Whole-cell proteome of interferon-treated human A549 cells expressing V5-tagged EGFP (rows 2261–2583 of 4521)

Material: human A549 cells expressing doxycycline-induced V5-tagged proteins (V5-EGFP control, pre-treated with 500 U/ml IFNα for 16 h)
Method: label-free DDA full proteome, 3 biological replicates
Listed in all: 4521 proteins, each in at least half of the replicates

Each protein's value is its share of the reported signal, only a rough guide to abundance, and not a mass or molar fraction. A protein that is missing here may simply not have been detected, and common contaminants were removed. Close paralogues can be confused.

Heat shock 70 kDa protein 14 (HSPA14); 50 ppm
Activity-dependent neuroprotector homeobox protein (ADNP); 50 ppm
Calcium homeostasis endoplasmic reticulum protein (CHERP); 50 ppm
DNA-directed RNA polymerases I, II, and III subunit RPABC5 (POLR2L); 50 ppm
Protein Hikeshi (HIKESHI); 50 ppm
Testis-expressed protein 264 (TEX264); 50 ppm
Serpin B9 (SERPINB9); 50 ppm
Alpha-crystallin B chain (CRYAB); 50 ppm
NPC intracellular cholesterol transporter 1 (NPC1); 50 ppm
Ubiquitin-conjugating enzyme E2 H (UBE2H); 50 ppm
Arginyl-tRNA--protein transferase 1 (ATE1); 50 ppm
Fibronectin (FN1); 50 ppm
Active breakpoint cluster region-related protein (ABR); 49 ppm
Cancer-related nucleoside-triphosphatase (NTPCR); 49 ppm
Coiled-coil domain-containing protein 12 (CCDC12); 49 ppm
m-AAA protease-interacting protein 1, mitochondrial (MAIP1); 49 ppm
E3 ubiquitin-protein ligase RBBP6 (RBBP6); 49 ppm
Kunitz-type protease inhibitor 2 (SPINT2); 49 ppm
Plakophilin-3 (PKP3); 49 ppm
Ubiquitin-conjugating enzyme E2 C (UBE2C); 49 ppm
Adenylate kinase isoenzyme 6 (AK6); 49 ppm
Creatine kinase U-type, mitochondrial (CKMT1A); 49 ppm
Glucocorticoid receptor (NR3C1); 49 ppm
Thioredoxin, mitochondrial (TXN2); 49 ppm
Replication termination factor 2 (RTF2); 49 ppm
Interferon-inducible double-stranded RNA-dependent protein kinase activator A (PRKRA); 49 ppm
Regulator of MON1-CCZ1 complex (RMC1); 49 ppm
Tripeptidyl-peptidase 2 (TPP2); 49 ppm
PHD finger protein 6 (PHF6); 49 ppm
Hepatitis A virus cellular receptor 1 (HAVCR1); 49 ppm
Peptidyl-prolyl cis-trans isomerase FKBP5 (FKBP5); 49 ppm
Dihydropyrimidinase-related protein 3 (DPYSL3); 49 ppm
Cadherin-17 (CDH17); 49 ppm
Gasdermin-D (GSDMD); 49 ppm
Protein phosphatase 1 regulatory subunit 12A (PPP1R12A); 49 ppm
Bifunctional 3'-phosphoadenosine 5'-phosphosulfate synthase 2 (PAPSS2); 49 ppm
Serine hydrolase RBBP9 (RBBP9); 49 ppm
Cullin-1 (CUL1); 49 ppm
Switch-associated protein 70 (SWAP70); 49 ppm
1,25-dihydroxyvitamin D(3) 24-hydroxylase, mitochondrial (CYP24A1); 48 ppm
Derlin-1 (DERL1); 48 ppm
ATP-binding cassette sub-family D member 3 (ABCD3); 48 ppm
Putative RNA-binding protein Luc7-like 1 (LUC7L); 48 ppm
Nucleolar complex protein 4 homolog (NOC4L); 48 ppm
Transformer-2 protein homolog alpha (TRA2A); 48 ppm
Nuclear receptor-binding protein (NRBP1); 48 ppm
U3 small nucleolar RNA-interacting protein 2 (RRP9); 48 ppm
RNA-binding protein with serine-rich domain 1 (RNPS1); 48 ppm
Cilia- and flagella-associated protein 47 (CFAP47); 48 ppm
Protein arginine methyltransferase NDUFAF7, mitochondrial (NDUFAF7); 48 ppm
DnaJ homolog subfamily A member 3, mitochondrial (DNAJA3); 48 ppm
NFU1 iron-sulfur cluster scaffold homolog, mitochondrial (NFU1); 48 ppm
Glucosamine-6-phosphate deaminase 1 (GNPDA1); 48 ppm
Golgi SNAP receptor complex member 1 (GOSR1); 48 ppm
Fructose-2,6-bisphosphatase TIGAR (TIGAR); 48 ppm
Golgi-resident adenosine 3',5'-bisphosphate 3'-phosphatase (BPNT2); 48 ppm
Large ribosomal subunit protein bL9m (MRPL9); 48 ppm
Protein sel-1 homolog 1 (SEL1L); 48 ppm
Guanine nucleotide-binding protein subunit alpha-13 (GNA13); 48 ppm
Protein mono-ADP-ribosyltransferase PARP4 (PARP4); 48 ppm
U6 snRNA-associated Sm-like protein LSm4 (LSM4); 48 ppm
U3 small nucleolar ribonucleoprotein protein IMP3 (IMP3); 48 ppm
YLP motif-containing protein 1 (YLPM1); 48 ppm
Zinc finger CCCH domain-containing protein 18 (ZC3H18); 48 ppm
Ubiquitin-associated protein 2 (UBAP2); 48 ppm
Secernin-2 (SCRN2); 48 ppm
V-type proton ATPase subunit H (ATP6V1H); 48 ppm
Striatin (STRN); 48 ppm
Nuclear pore complex protein Nup85 (NUP85); 48 ppm
Abl interactor 1 (ABI1); 47 ppm
Nuclear autoantigen Sp-100 (SP100); 47 ppm
Cytochrome b-245 light chain (CYBA); 47 ppm
COP9 signalosome complex subunit 7b (COPS7B); 47 ppm
Protein-lysine N-trimethyltransferase SMYD5 (SMYD5); 47 ppm
Large ribosomal subunit protein bL33m (MRPL33); 47 ppm
cAMP-dependent protein kinase type II-alpha regulatory subunit (PRKAR2A); 47 ppm
Gamma-interferon-inducible protein 16 (IFI16); 47 ppm
Ubiquitin-like domain-containing CTD phosphatase 1 (UBLCP1); 47 ppm
Protein FAM98B (FAM98B); 47 ppm
N-acetylglucosamine-6-sulfatase (GNS); 47 ppm
Very long chain fatty acid elongase 1 (ELOVL1); 47 ppm
H/ACA ribonucleoprotein complex subunit 3 (NOP10); 47 ppm
Peroxiredoxin-like 2A (PRXL2A); 47 ppm
BOS complex subunit NCLN (NCLN); 47 ppm
Testis-expressed protein 10 (TEX10); 47 ppm
E3 ubiquitin-protein ligase TRIM21 (TRIM21); 47 ppm
Sterol-4-alpha-carboxylate 3-dehydrogenase, decarboxylating (NSDHL); 47 ppm
E3 ubiquitin-protein ligase BRE1B (RNF40); 47 ppm
Riboflavin kinase (RFK); 47 ppm
Exosome complex component RRP4 (EXOSC2); 47 ppm
DNA-directed RNA polymerase II subunit RPB2 (POLR2B); 47 ppm
DnaJ homolog subfamily C member 2 (DNAJC2); 47 ppm
Serine dehydratase-like (SDSL); 47 ppm
Syntaxin-8 (STX8); 47 ppm
Prolyl 3-hydroxylase 1 (P3H1); 47 ppm
CCAAT/enhancer-binding protein zeta (CEBPZ); 47 ppm
Guanine nucleotide-exchange factor SEC12 (PREB); 47 ppm
Protein farnesyltransferase/geranylgeranyltransferase type-1 subunit alpha (FNTA); 47 ppm
Ribonucleases P/MRP protein subunit POP1 (POP1); 47 ppm
tRNA (adenine(58)-N(1))-methyltransferase catalytic subunit TRMT61A (TRMT61A); 47 ppm
Nondiscriminating glutamyl-tRNA synthetase EARS2, mitochondrial (EARS2); 47 ppm
Golgin subfamily A member 4 (GOLGA4); 47 ppm
Nuclear factor NF-kappa-B p100 subunit (NFKB2); 46 ppm
DnaJ homolog subfamily B member 6 (DNAJB6); 46 ppm
Lysosomal protective protein (CTSA); 46 ppm
U3 small nucleolar RNA-associated protein 15 homolog (UTP15); 46 ppm
Septin-10 (SEPTIN10); 46 ppm
Cell adhesion molecule CEACAM5 (CEACAM5); 46 ppm
DDB1- and CUL4-associated factor 13 (DCAF13); 46 ppm
CCR4-NOT transcription complex subunit 1 (CNOT1); 46 ppm
Arfaptin-2 (ARFIP2); 46 ppm
Armadillo repeat-containing protein 1 (ARMC1); 46 ppm
Chromatin target of PRMT1 protein (CHTOP); 46 ppm
Dynein axonemal assembly factor 5 (DNAAF5); 46 ppm
Unconventional myosin-XVB (MYO15B); 46 ppm
SH2 domain-containing protein 4A (SH2D4A); 46 ppm
Peroxisomal biogenesis factor 19 (PEX19); 45 ppm
Sperm-associated antigen 7 (SPAG7); 45 ppm
Cyclin-dependent kinase 4 (CDK4); 45 ppm
MICOS complex subunit MIC26 (APOO); 45 ppm
All-trans-retinol 13,14-reductase (RETSAT); 45 ppm
Short coiled-coil protein (SCOC); 45 ppm, found in 2 of 3
V-type proton ATPase subunit F (ATP6V1F); 45 ppm
Gem-associated protein 4 (GEMIN4); 45 ppm
STAM-binding protein (STAMBP); 45 ppm
Transcription elongation factor A protein-like 4 (TCEAL4); 45 ppm
Cytochrome c oxidase subunit 3 (MT-CO3); 45 ppm, found in 2 of 3
Dynamin-like GTPase OPA1, mitochondrial (OPA1); 45 ppm
ARF GTPase-activating protein GIT1 (GIT1); 45 ppm
Sphingosine-1-phosphate lyase 1 (SGPL1); 45 ppm
DNA-directed RNA polymerase II subunit RPB4 (POLR2D); 45 ppm, found in 2 of 3
Osteoclast-stimulating factor 1 (OSTF1); 45 ppm
ATP-dependent RNA helicase DHX30 (DHX30); 45 ppm
La-related protein 4B (LARP4B); 45 ppm
Large ribosomal subunit protein uL30m (MRPL30); 45 ppm
RRP15-like protein (RRP15); 45 ppm
Protein disulfide-isomerase TMX3 (TMX3); 45 ppm
Transcription elongation factor SPT4 (SUPT4H1); 45 ppm
Leucine-rich repeat flightless-interacting protein 2 (LRRFIP2); 45 ppm
Tyrosine-protein phosphatase non-receptor type 1 (PTPN1); 45 ppm
Focal adhesion kinase 1 (PTK2); 45 ppm
Nucleolar complex protein 3 homolog (NOC3L); 44 ppm
Vacuolar ATPase assembly integral membrane protein VMA21 (VMA21); 44 ppm
Serine/threonine-protein phosphatase 2A 65 kDa regulatory subunit A beta isoform (PPP2R1B); 44 ppm
Large ribosomal subunit protein mL48 (MRPL48); 44 ppm
RNA-binding protein 42 (RBM42); 44 ppm
Protein LLP homolog (LLPH); 44 ppm
Mitochondrial disaggregase (CLPB); 44 ppm
E3 ubiquitin-protein ligase synoviolin (SYVN1); 44 ppm
U3 small nucleolar RNA-associated protein 4 homolog (UTP4); 44 ppm
Adenosine 3'-phospho 5'-phosphosulfate transporter 1 (SLC35B2); 44 ppm
Engulfment and cell motility protein 2 (ELMO2); 44 ppm
Zinc transporter SLC39A7 (SLC39A7); 44 ppm, found in 2 of 3
Dipeptidyl peptidase 9 (DPP9); 44 ppm
Protein phosphatase 1 regulatory subunit 7 (PPP1R7); 44 ppm
6-phosphofructo-2-kinase/fructose-2,6-bisphosphatase 3 (PFKFB3); 44 ppm
Large ribosomal subunit protein bL17m (MRPL17); 44 ppm
Protein regulator of cytokinesis 1 (PRC1); 44 ppm
FYVE and coiled-coil domain-containing protein 1 (FYCO1); 44 ppm
Calcium-binding protein 39 (CAB39); 44 ppm
Importin-8 (IPO8); 44 ppm
Beta-galactosidase (GLB1); 44 ppm
Integrin alpha-V (ITGAV); 44 ppm
15-hydroxyprostaglandin dehydrogenase [NAD(+)] (HPGD); 43 ppm
Ribosomal RNA-processing protein 8 (RRP8); 43 ppm
Serine/threonine-protein kinase VRK1 (VRK1); 43 ppm
Inosine-5'-monophosphate dehydrogenase 1 (IMPDH1); 43 ppm
TELO2-interacting protein 1 homolog (TTI1); 43 ppm
Notchless protein homolog 1 (NLE1); 43 ppm
Parafibromin (CDC73); 43 ppm
SWI/SNF-related matrix-associated actin-dependent regulator of chromatin subfamily E member 1 (SMARCE1); 43 ppm
Ribosome production factor 2 homolog (RPF2); 43 ppm
Polyadenylate-binding protein-interacting protein 1 (PAIP1); 43 ppm
G-patch domain and KOW motifs-containing protein (GPKOW); 43 ppm
Guanosine-3',5'-bis(diphosphate) 3'-pyrophosphohydrolase MESH1 (HDDC3); 43 ppm
m7GpppX diphosphatase (DCPS); 43 ppm
Bcl-2-like protein 1 (BCL2L1); 43 ppm
BET1 homolog (BET1); 43 ppm
Transmembrane 9 superfamily member 1 (TM9SF1); 43 ppm
Cyclin-dependent kinase 6 (CDK6); 43 ppm
Mitotic spindle assembly checkpoint protein MAD2A (MAD2L1); 43 ppm
Na(+)/H(+) exchange regulatory cofactor NHE-RF2 (NHERF2); 43 ppm
Transformation/transcription domain-associated protein (TRRAP); 43 ppm
Septin-8 (SEPTIN8); 43 ppm
tRNA N6-adenosine threonylcarbamoyltransferase (OSGEP); 43 ppm
Nuclear pore complex protein Nup50 (NUP50); 43 ppm
Erlin-1 (ERLIN1); 43 ppm
Endoribonuclease Dicer (DICER1); 43 ppm
MTOR-associated protein MEAK7 (MEAK7); 43 ppm
Prostaglandin reductase 2 (PTGR2); 43 ppm
Translocation protein SEC62 (SEC62); 43 ppm
Structural maintenance of chromosomes protein 6 (SMC6); 43 ppm
N-alpha-acetyltransferase 20 (NAA20); 43 ppm
Oxaloacetate tautomerase FAHD2A, mitochondrial (FAHD2A/FAHD2B); 43 ppm
ADP-ribosylation factor-like protein 6-interacting protein 4 (ARL6IP4); 43 ppm
Structural maintenance of chromosomes flexible hinge domain-containing protein 1 (SMCHD1); 42 ppm
Amidophosphoribosyltransferase (PPAT); 42 ppm
Pseudouridine-5'-phosphatase (PUDP); 42 ppm
ATP-dependent DNA/RNA helicase DHX36 (DHX36); 42 ppm
Golgin subfamily B member 1 (GOLGB1); 42 ppm
Protein SON (SON); 42 ppm
Replication factor C subunit 4 (RFC4); 42 ppm
Galactose mutarotase (GALM); 42 ppm
RNA polymerase-associated protein LEO1 (LEO1); 42 ppm
ATP-dependent RNA helicase DDX54 (DDX54); 42 ppm
Helicase-like transcription factor (HLTF); 42 ppm
Serine/threonine-protein kinase TAO1 (TAOK1); 42 ppm
Ras-related protein Rab-5A (RAB5A); 42 ppm
Ubiquitin-like-conjugating enzyme ATG3 (ATG3); 42 ppm
COMM domain-containing protein 9 (COMMD9); 42 ppm, found in 2 of 3
ATP-dependent RNA helicase DHX29 (DHX29); 42 ppm
Transcriptional repressor p66-beta (GATAD2B); 42 ppm
Lysocardiolipin acyltransferase 1 (LCLAT1); 42 ppm
Heme-binding protein 1 (HEBP1); 42 ppm
DNA-directed RNA polymerase II subunit RPB1 (POLR2A); 42 ppm
N-acetylgalactosaminyltransferase 7 (GALNT7); 42 ppm
Mannose-6-phosphate isomerase (MPI); 42 ppm
Deubiquitinase OTUD6B (OTUD6B); 42 ppm
C-terminal-binding protein 1 (CTBP1); 42 ppm
Centrin-2 (CETN2); 42 ppm
LIM and cysteine-rich domains protein 1 (LMCD1); 42 ppm
Large ribosomal subunit protein uL16m (MRPL16); 42 ppm
Mannose-1-phosphate guanylyltransferase catalytic subunit beta (GMPPB); 42 ppm
Phosphopantothenate--cysteine ligase (PPCS); 42 ppm
Large ribosomal subunit protein mL54 (MRPL54); 42 ppm
LIM domain-containing protein 1 (LIMD1); 42 ppm
DNA replication complex GINS protein SLD5 (GINS4); 42 ppm
Putative divalent cation/proton antiporter TMEM165 (TMEM165); 42 ppm
Neuropilin-1 (NRP1); 42 ppm
Nuclear pore complex protein Nup160 (NUP160); 42 ppm
DnaJ homolog subfamily C member 10 (DNAJC10); 42 ppm
Transmembrane protein 230 (TMEM230); 42 ppm
Protein phosphatase 1A (PPM1A); 42 ppm
Rac GTPase-activating protein 1 (RACGAP1); 42 ppm
CDK5 regulatory subunit-associated protein 3 (CDK5RAP3); 42 ppm
SH3 domain-containing kinase-binding protein 1 (SH3KBP1); 41 ppm
Protein PALS2 (PALS2); 41 ppm
Heterogeneous nuclear ribonucleoprotein L-like (HNRNPLL); 41 ppm
Peflin (PEF1); 41 ppm
Protein NOXP20 (FAM114A1); 41 ppm
Activating signal cointegrator 1 complex subunit 1 (ASCC1); 41 ppm
THO complex subunit 2 (THOC2); 41 ppm
Caveolae-associated protein 2 (CAVIN2); 41 ppm
Integrator complex subunit 14 (INTS14); 41 ppm
E3 ubiquitin-protein ligase TRIM32 (TRIM32); 41 ppm
Transducin beta-like protein 3 (TBL3); 41 ppm
Splicing factor C9orf78 (C9orf78); 41 ppm
Clusterin (CLU); 41 ppm
Centromere/kinetochore protein zw10 homolog (ZW10); 41 ppm
Myosin light chain kinase, smooth muscle (MYLK); 41 ppm
Small ribosomal subunit protein mS40 (MRPS18B); 41 ppm
Replication factor C subunit 3 (RFC3); 41 ppm
Mixed lineage kinase domain-like protein (MLKL); 41 ppm
Microtubule-associated protein RP/EB family member 2 (MAPRE2); 41 ppm
Exosome complex exonuclease RRP44 (DIS3); 41 ppm
Monofunctional C1-tetrahydrofolate synthase, mitochondrial (MTHFD1L); 41 ppm
Junctional adhesion molecule A (F11R); 41 ppm
Nucleoporin Nup37 (NUP37); 41 ppm
PDZ domain-containing protein 11 (PDZD11); 41 ppm
2-hydroxyacyl-CoA lyase 2 (ILVBL); 41 ppm
Cullin-4A (CUL4A); 41 ppm
Dr1-associated corepressor (DRAP1); 41 ppm
Copper chaperone for superoxide dismutase (CCS); 40 ppm
Calcium-binding and coiled-coil domain-containing protein 2 (CALCOCO2); 40 ppm
Transmembrane protein 214 (TMEM214); 40 ppm
Queuosine 5'-phosphate N-glycosylase/hydrolase (QNG1); 40 ppm
Serine hydroxymethyltransferase, cytosolic (SHMT1); 40 ppm
Beta-arrestin-1 (ARRB1); 40 ppm
Anaphase-promoting complex subunit 7 (ANAPC7); 40 ppm
LEM domain-containing protein 2 (LEMD2); 40 ppm
ADP-ribosylation factor 6 (ARF6); 40 ppm
NHL repeat-containing protein 2 (NHLRC2); 40 ppm
Pseudouridylate synthase TRUB1 (TRUB1); 40 ppm
rRNA methyltransferase 1, mitochondrial (MRM1); 40 ppm
DNA ligase 3 (LIG3); 40 ppm
Formin-like protein 1 (FMNL1); 40 ppm
Bifunctional arginine demethylase and lysyl-hydroxylase JMJD6 (JMJD6); 40 ppm
Mothers against decapentaplegic homolog 3 (SMAD3); 40 ppm
Ras-related protein Rap-2c (RAP2C); 40 ppm
Arpin (ARPIN); 40 ppm
Nucleolar protein 10 (NOL10); 40 ppm
5'-3' exoribonuclease 1 (XRN1); 40 ppm
Large ribosomal subunit protein mL53 (MRPL53); 40 ppm
Paired amphipathic helix protein Sin3a (SIN3A); 40 ppm
Protein LBH (LBH); 40 ppm
Sister chromatid cohesion protein PDS5 homolog B (PDS5B); 39 ppm
Tumor necrosis factor alpha-induced protein 2 (TNFAIP2); 39 ppm
Multifunctional procollagen lysine hydroxylase and glycosyltransferase LH3 (PLOD3); 39 ppm
E3 ubiquitin-protein ligase NEDD4 (NEDD4); 39 ppm
General transcription factor IIF subunit 1 (GTF2F1); 39 ppm
Kanadaptin (SLC4A1AP); 39 ppm
Zinc finger CCCH domain-containing protein 4 (ZC3H4); 39 ppm
Eukaryotic translation initiation factor 4E type 2 (EIF4E2); 39 ppm
Probable ribosome biogenesis protein RLP24 (RSL24D1); 39 ppm
Nuclear receptor corepressor 1 (NCOR1); 39 ppm
CCR4-NOT transcription complex subunit 9 (CNOT9); 39 ppm
Polymerase delta-interacting protein 3 (POLDIP3); 39 ppm
ATP-dependent RNA helicase DHX8 (DHX8); 39 ppm
Probable glutathione peroxidase 8 (GPX8); 39 ppm
Uveal autoantigen with coiled-coil domains and ankyrin repeats (UACA); 39 ppm
Dual specificity mitogen-activated protein kinase kinase 3 (MAP2K3); 39 ppm
Peptidyl-prolyl cis-trans isomerase H (PPIH); 39 ppm
Protein DDI1 homolog 2 (DDI2); 39 ppm
Sodium- and chloride-dependent taurine transporter (SLC6A6); 39 ppm
WW domain-containing transcription regulator protein 1 (WWTR1); 39 ppm
Calmin (CLMN); 39 ppm
Guanylate-binding protein 1 (GBP1); 39 ppm
COMM domain-containing protein 2 (COMMD2); 39 ppm
Golgi-specific brefeldin A-resistance guanine nucleotide exchange factor 1 (GBF1); 39 ppm
Diphthine methyl ester synthase (DPH5); 39 ppm
Large ribosomal subunit protein mL45 (MRPL45); 39 ppm
WASH complex subunit 2C (WASHC2C); 39 ppm
Aldehyde dehydrogenase family 3 member B1 (ALDH3B1); 39 ppm
Transmembrane emp24 domain-containing protein 5 (TMED5); 39 ppm
KIF-binding protein (KIFBP); 39 ppm
Survival of motor neuron-related-splicing factor 30 (SMNDC1); 39 ppm
Erbin (ERBIN); 38 ppm
Probable ATP-dependent RNA helicase DHX37 (DHX37); 38 ppm
ADP-ribosylation factor GTPase-activating protein 2 (ARFGAP2); 38 ppm
Heat shock 70 kDa protein 4L (HSPA4L); 38 ppm
Transcriptional repressor CTCF (CTCF); 38 ppm
Elongator complex protein 1 (ELP1); 38 ppm
MMS19 nucleotide excision repair protein homolog (MMS19); 38 ppm